Akkermansia muciniphila pyrG – CTP synthase [B2ULX0]

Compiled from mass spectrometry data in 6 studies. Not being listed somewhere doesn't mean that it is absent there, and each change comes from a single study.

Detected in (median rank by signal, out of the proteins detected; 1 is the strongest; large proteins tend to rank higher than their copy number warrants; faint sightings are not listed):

  cultured cells  #160 of 1400 (4 studies, 96 to 230)
  feces (Mus musculus with Bacteroides caecimuris with Akkermansia muciniphila)  #2000 of 3900 (1 study)

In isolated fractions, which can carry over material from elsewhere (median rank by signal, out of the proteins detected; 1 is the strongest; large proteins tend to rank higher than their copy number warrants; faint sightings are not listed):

  cultured cells, extracellular vesicles  #80 of 1200 (1 study)
  cultured cells, EV-free supernatant  #280 of 1000 (1 study)

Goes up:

  added Akkermansia muciniphila vs Bacteroides caecimuris alone, in control mice, in feces of gnotobiotic mice colonized with Bacteroides caecimuris: quantified only in wild type, +Akkermansia (n=6)
  added Akkermansia muciniphila vs Bacteroides caecimuris alone, in Hsp60-deleted mice, in feces of gnotobiotic mice colonized with Bacteroides caecimuris: quantified only in Hsp60 deletion, +Akkermansia (n=6)

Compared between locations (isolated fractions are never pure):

  extracellular vesicles vs EV-free supernatant, in secreted fractions of Akkermansia muciniphila culture medium: 2.2× higher (n=3)